== Bacteroides thetaiotaomicron BT_1842 (Alpha-L-fucosidase) [Q8A6N5] ==

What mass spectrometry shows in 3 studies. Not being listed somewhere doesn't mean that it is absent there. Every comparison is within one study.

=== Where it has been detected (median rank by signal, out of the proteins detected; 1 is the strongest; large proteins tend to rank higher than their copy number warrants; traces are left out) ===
• cultured cells | #1000 of 1800 (2 studies, 800 to 1200)

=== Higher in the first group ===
• egg-white protein vs glucose as sole carbon source [Bacteroides thetaiotaomicron VPI-5482 cultures in minimal medium]: 6.1-fold (n=3)
• mucin vs glucose as sole carbon source [Bacteroides thetaiotaomicron VPI-5482 cultures in minimal medium]: 7.3-fold (n=3)
• soy protein vs glucose as sole carbon source [Bacteroides thetaiotaomicron VPI-5482 cultures in minimal medium]: 5-fold (n=3)
• yeast protein vs glucose as sole carbon source [Bacteroides thetaiotaomicron VPI-5482 cultures in minimal medium]: 3.9-fold (n=3)
• rokA (glucokinase) deletion vs wild type [whole cells of Bacteroides thetaiotaomicron VPI-5482]: 1.7-fold (n=5)
• rokA deletion in ppGpp0 background vs ppGpp0 alone [whole cells of Bacteroides thetaiotaomicron VPI-5482]: 4.6-fold (n=6)

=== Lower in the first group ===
• BT1221 (G6PDH) deletion vs wild type [whole cells of Bacteroides thetaiotaomicron VPI-5482]: 8.8-fold (n=6)